Polar metabolites in the hippocampus of saline-treated adult female Sprague-Dawley rats (negative-mode LC-MS)

Hippocampi were taken from adult female Sprague-Dawley rats with regular estrous cycles after a month of saline dosing. These animals were the control group of a study on nicotine and oral contraceptives. Polar metabolites were measured by reversed-phase LC-MS on an Orbitrap instrument in negative ion mode.

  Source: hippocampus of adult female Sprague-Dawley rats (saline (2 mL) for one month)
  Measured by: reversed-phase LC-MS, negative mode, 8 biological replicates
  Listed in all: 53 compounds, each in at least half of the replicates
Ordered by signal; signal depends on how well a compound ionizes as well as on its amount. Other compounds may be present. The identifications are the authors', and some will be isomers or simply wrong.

  N-Acetylaspartic acid
  Pyroglutamic acid
  D-Malic acid
  Aspartic acid
  Taurine
  Glutamine
  Creatine
  Uracil
  Threonine
  Glucose 6-phosphate
  Serine
  Glutathione
  Leucine
  N-Acetylneuraminic acid
  N-Acetylalanine
  Methionine
  3-Hydroxy-3-methylglutaric acid
  Cytidine
  Dihydroxyacetone phosphate
  Histidine
  Adenine
  Ribose 5-phosphate
  Lysine
  N-Acetylglutamic acid
  Phosphoethanolamine
  Valine
  Glyceric acid
  N-Acetylmannosamine
  Gluconic acid
  Uric acid
  beta-Alanine
  Xylose
  Arginine
  Asparagine
  Citrulline
  Glucaric acid
  2-Aminoadipic acid
  Anserine
  Nicotinamide
  N-Acetylgalactosamine
  Glycerol 2-phosphate
  AMP
  CMP
  2-Oxoglutaric acid
  2-Hydroxyphenylacetic acid
  Sorbitol
  5-Aminolevulinic acid
  4-Guanidinobutanoic acid
  Cysteinesulfinic acid
  Hypotaurine
  Malonic acid
  Suberic acid
  4-Methylcatechol

N-Acetylaspartate, which is made almost entirely in neurons, dominates the list. Malate, aspartate, taurine and glutamine are also prominent, and glutathione is readily detected.